**Equus caballus Acetyltransferase component of pyruvate dehydrogenase complex (DLAT)**

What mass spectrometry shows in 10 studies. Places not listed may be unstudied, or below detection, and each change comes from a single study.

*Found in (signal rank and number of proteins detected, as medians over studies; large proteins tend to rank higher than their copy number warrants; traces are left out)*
• right ventricle [rank 75 of 4600 (1 study)]
• left atrium [rank 190 of 3100 (3 studies, 78 to 420)]
• right atrium [rank 240 of 3900 (2 studies, 99 to 380)]
• left ventricle [rank 310 of 3600 (2 studies, 87 to 530)]
• sperm [rank 95 of 200 (1 study)]
• yolk sac fluid [rank 270 of 660 (1 study)]
• common digital extensor tendon [rank 690 of 3800 (1 study)]
• dental pulp [rank 360 of 880 (1 study)]
• superficial digital flexor tendon [rank 840 of 4600 (1 study)]
• deep digital flexor tendon [rank 830 of 3900 (1 study)]
• endometrium [rank 640 of 2000 (1 study)]
• myofibroblasts [rank 1200 of 3200 (1 study)]
• articular cartilage [rank 1400 of 3000 (1 study)]